Os12g0429200 (Beta-galactosidase 15) in Oryza sativa [Q0INM3]

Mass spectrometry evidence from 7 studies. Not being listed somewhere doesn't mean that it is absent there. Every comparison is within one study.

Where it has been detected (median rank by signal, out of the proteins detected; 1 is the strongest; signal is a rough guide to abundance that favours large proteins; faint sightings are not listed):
  shoot [no. 500 of 4300 (1 study)]
  shoot (Oryza sativa with Rhizoctonia solani) [no. 500 of 4300 (1 study)]
  leaf [no. 1100 of 6200 (5 studies, 380 to 1800)]
  seed [no. 1400 of 6000 (1 study)]
  seedling [no. 1200 of 4200 (1 study)]
  leaf (Oryza sativa with Magnaporthe oryzae) [no. 990 of 2300 (1 study)]